Title: E3 ubiquitin-protein ligase UPL1 (UPL1), Arabidopsis thaliana

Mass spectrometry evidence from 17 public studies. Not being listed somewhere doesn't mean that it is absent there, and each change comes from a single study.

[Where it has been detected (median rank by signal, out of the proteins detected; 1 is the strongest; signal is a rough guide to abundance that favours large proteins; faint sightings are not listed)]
  root; #1800 of 6600 (5 studies, 1100 to 2700)
  seedling; #1900 of 5600 (6 studies, 1700 to 2200)
  shoot; #2000 of 6000 (3 studies, 1500 to 2800)
  leaf epidermis; #1600 of 3700 (1 study)
  seed; #2900 of 7800 (1 study)
  leaf; #1800 of 2800 (1 study)
  whole plant; #3700 of 7700 (2 studies, 2400 to 5000)

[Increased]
  Arabidopsis thaliana cell suspension cultures; light-grown vs dark-grown: 1.7x (n=4)
  Arabidopsis thaliana Col-0 plants; nitrogen starvation vs control with nitrogen: 1.6x (n=4)
  Arabidopsis thaliana plants; carbon starvation vs control with carbon, in atg5 knockout: 1.7x (n=4)
  Arabidopsis thaliana plants; nitrogen starvation vs control with nitrogen, in atg5 knockout: 2x (n=4)
  Arabidopsis thaliana plants; nitrogen starvation vs control with nitrogen, in atg7 knockout: 1.5x (n=4)

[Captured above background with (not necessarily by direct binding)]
  click-enriched newly synthesized proteins from Arabidopsis thaliana seedlings; AHA-labelled click enrichment vs no-AHA control: 2.2x (n=4)